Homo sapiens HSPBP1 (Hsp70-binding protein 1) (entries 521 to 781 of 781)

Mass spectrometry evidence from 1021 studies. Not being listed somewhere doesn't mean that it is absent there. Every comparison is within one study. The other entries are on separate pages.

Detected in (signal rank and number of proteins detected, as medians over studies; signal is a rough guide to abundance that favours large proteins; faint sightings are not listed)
memory T cells: #2800 of 5500 (1 study)
rectal cancer: #2400 of 4000 (1 study)
MEL202 R625G-DEG cells: #3400 of 7900 (1 study)
mature monocyte-derived dendritic cells (Homo sapiens with human herpesvirus 2): #2300 of 3800 (1 study)
cortical organoids: #2700 of 4900 (4 studies, 1800 to 3500)
iPSC-derived myoblasts: #2900 of 5700 (1 study)
activated CD4+ T cells: #2200 of 3400 (1 study)
RH36 cells: #2500 of 4300 (1 study)
iPSC-derived cardiac cells: #3200 of 6800 (1 study)
adipose-derived stem cells: #2100 of 3100 (1 study)
Huh7 cells (Homo sapiens with MERS coronavirus): #3200 of 6900 (1 study)
blastocyst: #2900 of 5800 (1 study)
AMO-1 cells: #2800 of 5300 (1 study)
peripheral blood mononuclear cells: #3000 of 5900 (2 studies, 1900 to 4000)
bone marrow mesenchymal stromal cells: #2700 of 4800 (2 studies, 2500 to 2900)
thyroid gland: #2500 of 4100 (2 studies, 2300 to 2700)
myoblasts (Homo sapiens with Zika virus): #2200 of 3300 (1 study)
pelvis bone marrow: #2900 of 5500 (1 study)
temporal cortex: #2700 of 4800 (2 studies, 2300 to 3100)
perirhinal cortex: #2700 of 4900 (1 study)
iPSC-derived cardiomyocytes: #3100 of 6200 (5 studies, 1500 to 3800)
skull bone marrow: #2600 of 4300 (1 study)
hippocampus: #2800 of 5000 (2 studies, 2800 to 2900)
monocyte-derived mature dendritic cells (Homo sapiens with Human alphaherpesvirus 2): #2500 of 3900 (1 study)
premotor cortex: #2400 of 3700 (1 study)
D283 Med cells: #3900 of 9600 (1 study)
aortic smooth muscle cells: #2900 of 5300 (1 study)
peripheral blood leukemia cells: #3100 of 5600 (3 studies, 3000 to 3300)
synovial fibroblasts: #3200 of 6000 (1 study)
KGN cells: #2600 of 4100 (3 studies, 2400 to 3000)
lung tumor: #3300 of 6600 (3 studies, 2100 to 3400)
brain endothelial cells: #3800 of 8500 (1 study)
pelvis: #3100 of 5400 (1 study)
fibroblasts (Homo sapiens with Human betaherpesvirus 5): #3400 of 6900 (1 study)
iPSC-derived microglia: #3400 of 6700 (2 studies, 3100 to 3700)
exocrine pancreas parenchyma: #3200 of 5900 (1 study)
macrophages: #2500 of 3600 (2 studies, 2300 to 2700)
aortic endothelial cells: #3900 of 8600 (1 study)
vertebra: #3200 of 5700 (1 study)
hepatocyte spheroids: #2500 of 3700 (1 study)
TIG-3 cells: #3400 of 6700 (1 study)
tonsil: #3000 of 5000 (1 study)
HFF-1 cells (Homo sapiens with Human betaherpesvirus 5): #3000 of 5100 (1 study)
dermal lymphatic endothelial cells: #2900 of 4600 (1 study)
subcutaneous adipose tissue: #2700 of 3900 (1 study)
liver: #3000 of 4900 (11 studies, middle half 2700 to 3300)
K029A cells: #3500 of 6600 (1 study)
colon: #2900 of 4600 (4 studies, 1600 to 3200)
monocyte-derived mature dendritic cells: #2700 of 3900 (1 study)
dentate gyrus: #3000 of 4900 (1 study)
iPSC-derived retinal pigment epithelium: #3700 of 7600 (1 study)
pancreas: #3400 of 6300 (2 studies, 3000 to 3800)
LGG275 astrocytoma cells: #3200 of 5300 (1 study)
blood outgrowth endothelial cells: #4000 of 8300 (1 study)
valve interstitial cells: #3800 of 7600 (1 study)
GAMG cells: #3600 of 7000 (2 studies, 2900 to 4400)
451Lu cells: #2800 of 4000 (1 study)
monocyte-derived macrophages: #3300 of 5800 (3 studies, 3300 to 3400)
pluripotent stem cell-derived neurons: #2800 of 4100 (1 study)
colon mucosa: #3100 of 4900 (1 study)
anterior lens capsule: #3300 of 5500 (1 study)
hippocampal graft (Homo sapiens with Mus musculus): #3900 of 7600 (1 study)
cardiac organoids: #3200 of 5100 (2 studies, 2500 to 3900)
microglia: #3800 of 7200 (1 study)
DKFZ-BT40 cells: #3300 of 5600 (1 study)
kidney organoids: #2900 of 4200 (1 study)
AML blasts: #3200 of 5000 (1 study)
lung endothelial cells: #4100 of 8500 (1 study)
kidney endothelial cells: #4100 of 8500 (1 study)
myotubes: #3100 of 4800 (1 study)
liver endothelial cells: #4100 of 8400 (1 study)
SKM-1 cells: #3500 of 6000 (1 study)
prefrontal cortex: #4200 of 8500 (1 study)
RCC4 cells: #3600 of 6300 (1 study)
white matter: #3700 of 6900 (1 study)
endothelial colony forming cells: #4100 of 8300 (1 study)
peripheral blood AML blasts: #3400 of 5500 (1 study)
coronary artery endothelial cells: #3200 of 4800 (1 study)
DKFZ-BT66 cells: #3500 of 5700 (1 study)
cardiac endothelial cells: #4200 of 8400 (1 study)
iPSC-derived astrocytes: #3900 of 6900 (2 studies, 3000 to 4700)
proximal tubular epithelial cells: #3700 of 6400 (1 study)
SK-N-SH cells (Homo sapiens with Severe acute respiratory syndrome coronavirus 2): #3200 of 4600 (1 study)
iPSC-derived macrophages: #4500 of 9100 (1 study)
interventricular septum: #3500 of 5400 (1 study)
MCF7 and T47D cells: #4100 of 7400 (1 study)
PEO1 cells: #3800 of 6300 (1 study)
MD55A3 cells: #4200 of 7700 (1 study)
iPSC-derived endothelial cells: #3900 of 6700 (1 study)
liver metastasis: #4100 of 7000 (1 study)
intestinal epithelial cell monolayers: #3600 of 5500 (1 study)
bone marrow plasma cells: #3800 of 5900 (1 study)
induced hepatocytes: #3800 of 5900 (1 study)
pancreatic neuroendocrine neoplasm: #4100 of 7000 (1 study)
vertebra bone marrow: #3700 of 5400 (1 study)
testis: #3800 of 5700 (1 study)
NCI-H929 cells: #4700 of 8500 (1 study)
pericytes: #4200 of 6500 (1 study)
pericytes (Homo sapiens with Human immunodeficiency virus 1 with Severe acute respiratory syndrome coronavirus 2): #4200 of 6500 (1 study)
N/TERT-1 keratinocytes: #4300 of 6900 (1 study)
tumor: #4200 of 6200 (1 study)
liver spheroids: #4100 of 5900 (1 study)
pericytes (Homo sapiens with Severe acute respiratory syndrome coronavirus 2): #4400 of 6500 (1 study)
iPSC-derived midbrain progenitor cells: #4500 of 6700 (1 study)
urothelial cells: #4700 of 7500 (1 study)
urothelial cells (Homo sapiens with BK polyomavirus): #4800 of 7500 (1 study)
renal proximal tubular epithelial cells (Homo sapiens with BK polyomavirus): #4900 of 7500 (1 study)
renal proximal tubular epithelial cells: #5000 of 7500 (1 study)

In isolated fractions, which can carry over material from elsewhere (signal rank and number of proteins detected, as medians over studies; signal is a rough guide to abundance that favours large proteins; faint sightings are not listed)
PC-3 cells, extracellular vesicles: #250 of 3600 (1 study)
DOK cells, migrasomes: #250 of 2300 (1 study)
HEK293 cells, cytosol: #550 of 3500 (1 study)
HEK293F cells, cytoplasm: #760 of 5700 (1 study)
MIA PaCa-2 cells, soluble fraction: #520 of 2000 (1 study)
fibroblasts, cytosol (Homo sapiens with Murine respirovirus): #980 of 5900 (1 study)
fibroblasts, cytosol: #1000 of 6100 (1 study)
HCT116 cells, cytoplasm: #790 of 2700 (1 study)
PANC-1 cells, culture medium: #830 of 2800 (1 study)
neuroblastoma xenograft, plasma membrane: #1200 of 4400 (1 study)
K562 cells, NP-40-soluble fraction: #1500 of 5400 (1 study)
MDA-MB-231 cells, nucleus: #1400 of 4600 (1 study)
IMR-90 cells, soluble fraction: #2000 of 7100 (1 study)
IMR-90 cells, insoluble fraction: #2100 of 7300 (1 study)

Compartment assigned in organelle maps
cytosol: U2OS cells, Flp-In 293 cells, HEK293 cells, SGBS adipocytes, CFBE41o- cells, A549 cells

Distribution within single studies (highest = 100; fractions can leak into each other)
HCC1937 cells 100, HCC1954 cells 61, HCC1187 cells 60, LCC2 cells 56, down to BT-549 cells 42
MDA-MB-157 cells 100, HCC38 cells 82, HCC1143 cells 79, BT-20 cells 68, down to CAL-51 cells 55
HCC1937 cells 100, SUM185PE cells 57, MDA-MB-468 cells 55, BT-549 cells 50, down to HCC2157 cells 40
Caki-2 cells 100, Caki-1 cells 100, ECRF24 cells 65, ACHN cells 60, down to A-498 cells 41
U-937 cells 100, SET-2 cells 73, EOL-1 cells 73, MV4-11 cells 67, down to SKM-1 cells 25
A375 cells 100, RPMI-7951 cells 83, SK-MEL-1 cells 44, SH-4 cells 41, down to G-361 cells 15
COR-L24 cells 100, TT cells 52, SU.86.86 cells 18, KYSE-270 cells 18
HLF cells 100, HLE cells 68, PLC/PRF/5 cells 65, Hep3B cells 56, down to HuH-6 cells 26
BLM cells 100, NCI-H2030 cells 85, NCI-H1975 cells 83, A431 cells 73, down to MCF7 cells 41
PANC-1 cells 100, HPAC cells 88, MIA PaCa-2 cells 84, SW1990 cells 65, down to Panc 10.05 cells 43
A549 cells 100, MCF7 cells 19, HEK293 cells 17, Jurkat cells 16, down to LNCaP cells 5
HLF cells 100, HLE cells 68, PLC/PRF/5 cells 65, Hep3B cells 56, down to Huh-6 cells 27
NCI-H1975 cells culture medium 100, NCI-H23 cells culture medium 40, NCI-H1437 cells culture medium 31
CaOV3 cells 100, SK-OV-3 cells 75, IGROV1 cells 67, NIH:OVCAR-3 cells 61, down to A2780 cells 49
fractions of neural stem cells: whole 100, cytosol 97, nucleus 48

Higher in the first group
primary B cells isolated from human peripheral blood and cultured | EBV infection (2 days) vs uninfected | 1.4-fold (n=3)
human Calu-3 cells | SARS-CoV-2 infection (24 h) vs mock | 1.6-fold (n=3)
primary chronic lymphocytic leukemia B cells from peripheral blood of patients, cultured ex vivo | 48 h after BCR stimulation vs before stimulation | 1.6-fold (n=6)
primary chronic lymphocytic leukemia B cells from peripheral blood of patients, cultured ex vivo | 96 h after BCR stimulation vs before stimulation | 1.8-fold (n=6)
colon tissue from colorectal cancer patients | colorectal cancer tumor vs adjacent normal tissue | 1.7-fold (n=45)
urea-soluble insoluble fraction of human HEK293 cells transfected with huntingtin exon 1 constructs | Httex1 72Q vs Httex1 16Q | 4.9-fold (n=3)
human HEK293T cells | MG132 vs DMSO in cysteine-free medium | 1.7-fold (n=4)
human HT-1080 cells | PSTK knockout vs wild type, both treated with BSO | 1.6-fold (n=5)
human induced pluripotent stem cells 201B7 vs human dermal fibroblasts HDF1388 in culture | iPSC 201B7 vs parental dermal fibroblasts | 2-fold (n=3)
human K029A melanoma cells | chronic BRAF-inhibitor resistant vs parental, both DMSO-treated | 2.1-fold (n=3)
liver tissue from patients with hepatocellular carcinoma | hepatocellular carcinoma tumor vs adjacent non-tumor tissue | 1.7-fold (n=124)
early-stage non-small cell lung cancer tumours | squamous cell carcinoma vs adenocarcinoma | 1.3-fold (n=32)
early-stage non-small cell lung cancer tumours | large cell neuroendocrine carcinoma vs adenocarcinoma | 1.5-fold (n=10)
IL-2 expanded human MAIT cells isolated from blood and cultured | stimulation (anti-CD3/CD28, IL-12, IL-18, 18 h) vs IL-2 only | 1.7-fold (n=4)
laser-microdissected cells from formalin-fixed prostate tissue of a patient with signet ring cell carcinoma | signet ring carcinoma cells vs non-cancerous epithelial cells | 2.6-fold (n=3)
human SU-DHL-6 diffuse large B cell lymphoma cells | EZH2 inhibitor vs DMSO | 1.7-fold (n=4)
chromatin fraction of human U2OS cells | H2O2 (60 min) vs untreated | 1.5-fold (n=4)
tissue-engineered human veins | reconditioning with whole blood vs decellularized | 1.9-fold (n=15)

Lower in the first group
human 22Rv1 prostate cancer cells | PeS-9 (4 µM, 48 h) vs DMSO vehicle | 1.7-fold (n=3)
human 22Rv1 prostate cancer cells vs human RWPE-1 benign prostate epithelial cells | 22Rv1 prostate cancer cells vs benign RWPE-1 cells, both in MEM | 1.6-fold (n=3)
human A375 melanoma cells | auranofin vs untreated control | 1.6-fold (n=3)
human A549 lung adenocarcinoma cells | bleomycin (60 ug/mL, 72 h) vs DMSO control | 1.5-fold (n=5)
human A549 lung carcinoma cells | cisplatin vs dimethylformamide vehicle | 1.6-fold (n=5)
ascending colon biopsies from pediatric patients | ulcerative colitis affected area vs control | 2.2-fold (n=30)
human bone marrow-derived mesenchymal stromal cells expanded in culture | adipogenic differentiation (14 days) vs undifferentiated | 3.5-fold (n=5)
human CD4+ T cells infected in vitro with wild-type HIV-1 | tazemetostat vs DMSO, wild-type HIV-1 infection | 2.2-fold (n=6)
human cerebral organoids derived from stem cells | day 25 vs day 0 of differentiation | 1.4-fold (n=4)
10-week cortical organoids differentiated from human induced pluripotent stem cells vs human induced pluripotent stem cells (UCLiOO017-A-1 line) | cortical organoids (IDMA medium) vs undifferentiated iPSCs | 2.4-fold (n=3)
10-week cortical organoids differentiated from human induced pluripotent stem cells vs human induced pluripotent stem cells (UCLiOO017-A-1 line) | cortical organoids (BrainPhys medium) vs undifferentiated iPSCs | 3-fold (n=3)
cultured human cells | STM METTL3 inhibitor vs DMSO | 1.3-fold (n=4)
human neocortex-derived neuroepithelial stem cell cultures | 120 days of differentiation vs undifferentiated stem cells | 1.7-fold (n=2)
embryoid bodies differentiated from human HS980 embryonic stem cells vs human HS980 embryonic stem cells | embryoid body differentiation vs undifferentiated stem cells | 1.3-fold (n=3)
human EW-22 Ewing sarcoma cells with doxycycline-inducible EWSR1-FLI1 shRNA | doxycycline-induced EWSR1-FLI1 knockdown vs untreated | 1.6-fold (n=3)
human GSC456 glioblastoma stem cells | YRDC knockdown vs control knockdown, both in high threonine medium | 1.3-fold (n=4)
human HCT116 colorectal cancer cells | miR-195-5p mimic vs negative control mimic | 1.5-fold (n=3)
human HCT116 colorectal cancer cells | CSC-enriched spheroids in serum-free 3D culture vs adherent parental cells in serum-containing medium | 2.2-fold (n=3)
human HEK293 cells | MRPS27 knockout vs wild type | 1.5-fold (n=4)
human induced pluripotent stem cells undergoing hepatogenic differentiation | day 12 of hepatogenic differentiation vs day 0 undifferentiated | 3.9-fold (n=4)
human induced pluripotent stem cells undergoing hepatogenic differentiation | day 12 of HC3X differentiation vs day 0 undifferentiated | 3.6-fold (n=4)
human HFFF-TERT fibroblasts | MG132 (from 2 h after infection) vs no MG132, in vaccinia virus infection at 12 h | 1.3-fold (n=3)
human HT29 colorectal cancer cells | PHD2 and GSTP1 double knockout vs control | 1.7-fold (n=3)
human imBMEP-A immortalized bone marrow erythroid progenitor cells | day 7 vs day 0 of differentiation | 3.7-fold (n=8)
induced hepatocytes differentiated from human iPSCs in culture vs human induced pluripotent stem cells | induced hepatocytes vs iPSCs, both control | 3.3-fold (n=5)
human hiPSC-derived Ngn2-induced neurons vs human hiPSCs | Ngn2-induced neurons (18 days) vs hiPSCs | 2.2-fold (n=2)
human iPSC-derived NGN2-induced glutamatergic neurons | differentiation time point 10 vs time point 1 | 3.6-fold (n=2)
H9 human embryonic stem cells differentiating into induced neurons by NGN2 induction | day 2 vs day 0 of neuronal differentiation | 1.5-fold (n=2)
H9 human embryonic stem cells differentiating into induced neurons by NGN2 induction | day 4 vs day 0 of neuronal differentiation | 1.9-fold (n=2)
H9 human embryonic stem cells differentiating into induced neurons by NGN2 induction | day 6 vs day 0 of neuronal differentiation | 1.9-fold (n=2)
H9 human embryonic stem cells differentiating into induced neurons by NGN2 induction | day 8 vs day 0 of neuronal differentiation | 1.7-fold (n=2); this study has 2 more such comparisons
human iPSC-derived NGN2-induced glial-free excitatory neurons (igNeurons) differentiated from iPSCs | 9 days of differentiation vs undifferentiated iPSCs | 3.8-fold (n=3)
human iPSC-derived NGN2-induced glial-free excitatory neurons (igNeurons) differentiated from iPSCs | day 15 vs day 9 of differentiation | 1.5-fold (n=3)
human iPSC-derived NGN2-induced glial-free excitatory neurons (igNeurons) differentiated from iPSCs | day 40 neurons vs undifferentiated iPSCs | 3.4-fold (n=3)
human iPSC-derived cells carrying doxycycline-inducible NGN2, cultured feeder-free | day 7 of neuronal induction vs undifferentiated iPSCs | 2.1-fold (n=3)
human iPSC-derived cells carrying doxycycline-inducible NGN2, cultured feeder-free | day 14 of neuronal induction vs undifferentiated iPSCs | 2.4-fold (n=3)
human KOLF2.1J iPSCs differentiated into neurons in culture | day 3 of neuronal differentiation vs undifferentiated iPSCs | 3-fold (n=5)
human KOLF2.1J iPSCs differentiated into neurons in culture | day 7 of neuronal differentiation vs undifferentiated iPSCs | 3.7-fold (n=5)
human KOLF2.1J iPSCs differentiated into neurons in culture | day 10 of neuronal differentiation vs undifferentiated iPSCs | 2.7-fold (n=5)
human KOLF2.1J iPSCs differentiated into neurons in culture | day 14 of neuronal differentiation vs undifferentiated iPSCs | 2.4-fold (n=5); this study has 2 more such comparisons
human Ff-I01 iPSCs differentiated into hepatocyte-like cells in 2D culture | day 4 of differentiation vs day 0 iPSCs | 1.7-fold (n=2)
human Ff-I01 iPSCs differentiated into hepatocyte-like cells in 2D culture | day 7 of differentiation vs day 0 iPSCs | 3.8-fold (n=3)
human Ff-I01 iPSCs differentiated into hepatocyte-like cells in 2D culture | day 9 of differentiation vs day 0 iPSCs | 4-fold (n=3)
human Ff-I01 iPSCs differentiated into hepatocyte-like cells in 2D culture | day 11 of differentiation vs day 0 iPSCs | 4.8-fold (n=3); this study has 3 more such comparisons
human jejunal enteroids derived from adult stem cells | apical-out suspension culture vs Matrigel culture, both in differentiation medium for 6 days | 2.7-fold (n=4)
human K562 cells with SNORD91A gene inactivated | PMA vs untreated, in SNORD91A-inactivated cells | 1.5-fold (n=4)
immortalized human KM155C25 skeletal muscle satellite cells | differentiation day 1 (24 h) vs proliferating myoblasts (day -1) | 1.4-fold (n=3)
immortalized human KM155C25 skeletal muscle satellite cells | differentiation day 2 (48 h) vs proliferating myoblasts (day -1) | 1.4-fold (n=3)
human LNCaP prostate cancer cells vs human RWPE-1 benign prostate epithelial cells | LNCaP prostate cancer cells vs benign RWPE-1 cells, both in MEM | 2.8-fold (n=3)
human LNCaP cells | compound T (48 h) vs DMSO | 1.7-fold (n=3)
human LUHMES cells differentiated towards neurons in culture | day 15 of differentiation vs day 0, wild type | 1.9-fold (n=3)
human MCF-7 breast cancer cells FACS-sorted from 3D spheroids | co-culture with neural progenitor cells vs spheroids alone | 1.4-fold (n=4)
human MDA-MB-231 breast cancer cells | palbociclib (7 days) vs DMSO, in serum-containing medium | 2-fold (n=2)
human MDA-MB-231 breast cancer cells | palbociclib (7 days) vs DMSO, serum-free medium for the last 24 h | 1.7-fold (n=3)
human NB1 neuroblastoma cells | ALKAL2 with lorlatinib vs ALKAL2 alone, 24 h | 1.3-fold (n=2)
3D neural stem cell spheroids derived from human SBAD2 iPSCs by neural induction vs human SBAD2 induced pluripotent stem cells | day 21 neural stem cells vs day 0 iPSCs | 1.7-fold (n=5)
human high-grade serous ovarian cancer cells | MEK inhibitor (72 h) vs DMSO | 1.5-fold (n=3)
human PaTu-8902 pancreatic cancer cells | 500 nM brequinar (7 days) vs DMSO | 1.9-fold (n=3)
human PaTu-8902 pancreatic cancer cells | 5 uM brequinar (7 days) vs DMSO | 1.5-fold (n=3)
human ReNcell neural stem cells differentiated into neurons | day 3 vs day 0 of neuronal induction, 2D culture | 1.9-fold (n=2)
human ReNcell neural stem cells differentiated into neurons | day 8 vs day 0 of neuronal induction, 2D culture | 1.5-fold (n=2)
human ReNcell neural stem cells differentiated into neurons | day 18 vs day 0 of neuronal induction, 2D culture | 1.5-fold (n=2)
human RPE1 cells arrested in G1 with palbociclib | palbociclib 6 days vs 2 days | 1.6-fold (n=3)
human SH-SY5Y neuroblastoma cells | retinoic acid (7 days) vs vehicle | 1.6-fold (n=3)
human SH-SY5Y neuroblastoma cells | differentiated vs undifferentiated, wild type | 2.5-fold (n=3)
human SH-SY5Y neuroblastoma cells | FT671 vs DMSO, undifferentiated | 1.6-fold (n=3)
human SH-SY5Y neuroblastoma cells | retinoic acid in 10% FBS for 6 days vs undifferentiated | 2.2-fold (n=3)
human SH-SY5Y neuroblastoma cells | retinoic acid then retinoic acid plus TPA in 10% FBS for 6 days vs undifferentiated | 2.7-fold (n=3)
human SH-SY5Y neuroblastoma cells | retinoic acid in 3% FBS for 6 days vs undifferentiated | 2.2-fold (n=3)
human SH-SY5Y neuroblastoma cells | retinoic acid then retinoic acid plus TPA in 3% FBS for 6 days vs undifferentiated | 2-fold (n=3)
human SW620 colorectal cancer cells | oxaliplatin vs untreated, both with OGT knockdown | 1.8-fold (n=3)
human SW620 colorectal adenocarcinoma cells vs human SW480 colorectal adenocarcinoma cells | SW620 vs SW480 cells | 1.9-fold (n=3)
human U937 promonocytic cells | prostratin vs untreated | 1.4-fold (n=3)
human U937 promonocytic cells | DON vs untreated | 1.4-fold (n=3)
human U937 promonocytic cells | DON plus prostratin vs untreated | 1.4-fold (n=3)
human WaGa Merkel cell carcinoma cells | TA shRNA knockdown vs no knockdown, both with doxycycline for 9 days | 1.5-fold (n=3)

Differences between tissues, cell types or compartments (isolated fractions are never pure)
Homo sapiens A549 cells | late vs early endosomes, infected without amphotericin B | 1.6-fold higher (n=3)
extracellular vesicles isolated by density gradient from postmortem brain tissue of individuals with Alzheimer's disease | density fraction 4 (endo-lysosomal-enriched EVs) vs fraction 1 (plasma membrane-enriched EVs) | 2.2-fold lower (n=8)
Homo sapiens CD4+ T cells | nucleus vs cytosol, resting cells | 3.7-fold lower (n=3)
Homo sapiens CD4+ T cells | membrane/organelle fraction vs cytosol, resting cells | 3.2-fold lower (n=3)
cortical brain tissue of healthy adult humans | isolated cerebral vessels vs bulk cortical tissue | 4.1-fold lower (n=4)
Homo sapiens cultured cells | nucleus vs cytoplasm in mock-infected cells | 6.5-fold lower (n=4)
conditioned medium of human DiFi colorectal cancer cells | exomeres vs extracellular vesicle pellet, 2D culture | 4.3-fold higher (n=3)
conditioned medium of human DiFi colorectal cancer cells | supermeres vs extracellular vesicle pellet, 2D culture | 5.8-fold higher (n=3)
laser-microdissected epithelial cells from human fallopian tube lesions and high-grade serous carcinoma | FOXJ1-positive vs FOXJ1-negative epithelium | 1.7-fold higher (n=25)
Homo sapiens foreskin fibroblasts | nuclear vs cytoplasmic fraction, mock-infected | 4-fold lower (n=3)
Homo sapiens HEK293F cells | nuclear fraction vs cytoplasmic fraction | 4.2-fold lower (n=4)
human HEK293T cells expressing cleavable epitope-tagged REEP5 | microsomes vs cell lysate | 1.4-fold lower (n=3)
Homo sapiens | HUVECs vs iPSCs | 2.6-fold lower (n=3)
Homo sapiens | KURAMOCHI vs CAOV3 cells | 1.6-fold lower (n=6)
Homo sapiens | liver sinusoidal endothelial cells vs hepatocytes | 4.2-fold higher (n=3)
extracellular vesicles from human MDA-MB-231 breast cancer cells | MoVes vs small EVs | 1.9-fold higher (n=3)
human neural stem cells | nucleus vs whole cell input | 1.7-fold lower (n=4)
human neural stem cells | nucleus vs cytosol | 1.9-fold lower (n=4)

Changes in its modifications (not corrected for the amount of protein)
K245 ubiquitination (GlyGly-Lys) (Q9NZL4): human A549-ACE2 cells | SARS-CoV-2 infection (24 h) vs mock | 3.2-fold higher (n=4)
K94 acetylation (Q9NZL4): human HAP1 cells | HDAC3 knockout with catalytically inactive HDAC3 vs wild type | 1.5-fold lower (n=3)
S351 phosphorylation (Q9NZL4): human HCT116 cells | Salmonella infection (30 min) vs uninfected | 1.7-fold higher (n=3)
S351 phosphorylation (Q9NZL4): human HCT116 cells | Salmonella infection (2 h) vs uninfected | 1.9-fold higher (n=3)
S351 phosphorylation (Q9NZL4): human MCF7 breast cancer cells | tamoxifen-resistant (TAMR) vs parental, both serum-starved and unstimulated | 3.5-fold higher (n=3)
S351 phosphorylation (Q9NZL4): human OVCAR5 ovarian cancer cells | cisplatin for 24 h vs untreated, V5-CT45 cells | 2.4-fold lower (n=4)
S351 phosphorylation (Q9NZL4): human RPE-1 retinal pigment epithelial cells | DYRK1A(WT)-SFB overexpression vs parental | 1.7-fold lower (n=4)
S356 phosphorylation (Q9NZL4): human OVCAR5 ovarian cancer cells | cisplatin for 24 h vs untreated, V5 control cells | 1.9-fold lower (n=4)
S356 phosphorylation (Q9NZL4): human OVCAR5 ovarian cancer cells | cisplatin for 24 h vs untreated, V5-CT45 cells | 1.7-fold lower (n=4)
S57 phosphorylation (Q9NZL4): human BT-474 cells | 10% serum (10 min) vs untreated | 5.9-fold lower (n=4)
S57 phosphorylation (Q9NZL4): human HaCaT cells | 10% serum (10 min) vs untreated | 6.2-fold lower (n=4)